## Leaf metabolites of field-grown Guinea grass after 30 days at elevated CO2 compared with ambient air

Guinea grass (Panicum maximum) is a C4 forage grass. Field plots were enriched to 600 ppm CO2 by free-air CO2 enrichment and compared with ambient-air plots at the same temperature. Leaves were sampled after 30 days and profiled by GC-MS. In C4 plants, photosynthesis is already close to CO2-saturated, so extra CO2 mainly affects water use rather than carbon gain.

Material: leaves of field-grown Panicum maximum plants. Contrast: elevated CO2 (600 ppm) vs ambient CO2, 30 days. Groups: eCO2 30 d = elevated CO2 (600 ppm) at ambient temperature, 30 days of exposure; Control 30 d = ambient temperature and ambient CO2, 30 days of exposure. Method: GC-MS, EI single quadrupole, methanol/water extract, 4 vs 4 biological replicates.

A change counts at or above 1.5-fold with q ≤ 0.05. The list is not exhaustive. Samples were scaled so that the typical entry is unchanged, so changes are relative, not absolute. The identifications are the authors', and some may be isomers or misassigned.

Of 137 compounds tested, 1 was higher and 4 lower in “eCO2 30 d” than in “Control 30 d”.

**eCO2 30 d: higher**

| Compound | Fold change | Same direction in |
| --- | --- | --- |
| Mannose | 6.8-fold | 4/4 |

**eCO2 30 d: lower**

| Compound | Fold change | Same direction in |
| --- | --- | --- |
| 2-Methylmalic acid | 7.5-fold | 4/4 |
| 2-Oxoglutaric acid | 4.3-fold | 4/4 |
| Aspartic acid | 3.8-fold | 4/4 |
| Glutamic acid | 3.8-fold | 4/4 |

2-Oxoglutaric acid, glutamic acid and aspartic acid are all lower under elevated CO2. These three compounds form the core of nitrogen assimilation through the glutamine synthetase–glutamate synthase cycle and transamination.